A0A0G2KPX8 – PALP domain-containing protein, Danio rerio

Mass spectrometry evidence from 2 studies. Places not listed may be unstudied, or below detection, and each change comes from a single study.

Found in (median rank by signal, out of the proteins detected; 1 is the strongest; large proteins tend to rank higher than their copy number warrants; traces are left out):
• eye	#1200 of 2700 (1 study)
• larva	#4200 of 6000 (1 study)

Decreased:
• whole eyes of adult zebrafish | bbs1 knockout vs wild type | 7.9-fold (n=4)